Choline/carnitine acyltransferase domain-containing protein (B0395.3), Caenorhabditis elegans

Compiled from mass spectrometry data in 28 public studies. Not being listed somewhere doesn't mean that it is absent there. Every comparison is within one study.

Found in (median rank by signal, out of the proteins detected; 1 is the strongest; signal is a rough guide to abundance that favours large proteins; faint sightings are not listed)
- dauer larva  #400 of 3100 (1 study)
- adult worm  #340 of 2100 (1 study)
- whole animal  #820 of 4700 (4 studies, 570 to 1200)
- young adult  #890 of 5200 (2 studies, 710 to 1100)
- whole organism  #950 of 4100 (6 studies, 640 to 2600)
- larva  #900 of 3300 (1 study)
- gravid adult  #950 of 3400 (1 study)
- intestine  #900 of 2100 (1 study)
- whole body  #1500 of 5100 (8 studies, middle half 980 to 1800)
- whole worm  #910 of 1400 (1 study)
- L4 larva  #1600 of 3800 (2 studies, 1100 to 2000)

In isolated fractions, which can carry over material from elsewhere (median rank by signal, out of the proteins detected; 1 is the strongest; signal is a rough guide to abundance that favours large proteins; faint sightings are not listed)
- whole-animal lysate, insoluble fraction  #350 of 2700 (1 study)
- whole animal, insoluble fraction  #620 of 3900 (1 study)
- whole-animal lysate, soluble fraction  #640 of 4000 (1 study)

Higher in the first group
- adult day 5 vs adult day 1, in single whole adult Caenorhabditis elegans worms: 1.9-fold (n=11)

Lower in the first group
- adult day 10 vs adult day 5, in single whole adult Caenorhabditis elegans worms: 1.6-fold (n=10)
- L3 larvae (exiting dauer) vs dauer larvae, in whole daf-2(e1370) mutant Caenorhabditis elegans larvae: 4.2-fold (n=3)
- day 6 vs day 0, wild type, in insoluble protein aggregates from Caenorhabditis elegans: 2.6-fold (n=3)
- day 5 vs day 1 of adulthood, wild type, in whole adult C. elegans worms: 1.9-fold (n=4)
- day 15 vs day 1 of adulthood, wild type, in whole adult C. elegans worms: 2.4-fold (n=4)
- 200 µg/mL silica nanoparticles vs water mock control, in whole 4-day-old adult Caenorhabditis elegans EG1285 unc-47p::GFP GABAergic reporter worms: 1.9-fold (n=6)

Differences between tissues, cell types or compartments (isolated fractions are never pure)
- gonad vs intestine, single-worm tissue, in Caenorhabditis elegans: quantified only in intestine, 1 worm (n=6)
- gonad vs intestine, tissue pooled from five worms, in Caenorhabditis elegans: 160-fold lower (n=4)
- gonad vs intestine, in Caenorhabditis elegans: quantified only in intestine (n=3)